## ATP5IF1 – ATPase inhibitor, mitochondrial in Equus caballus

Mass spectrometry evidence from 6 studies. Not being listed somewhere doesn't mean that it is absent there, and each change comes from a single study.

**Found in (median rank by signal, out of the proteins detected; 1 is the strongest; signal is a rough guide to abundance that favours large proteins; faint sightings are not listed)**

* right atrium	#99 of 3000 (1 study)
* left ventricle	#120 of 2700 (1 study)
* left atrium	#160 of 2800 (2 studies, 110 to 200)
* yolk sac fluid	#280 of 660 (1 study)
* endometrium	#840 of 2000 (1 study)
* common digital extensor tendon	#1800 of 3800 (1 study)
* superficial digital flexor tendon	#2000 of 4600 (1 study)
* deep digital flexor tendon	#2000 of 3900 (1 study)
* articular cartilage	#1900 of 3000 (1 study)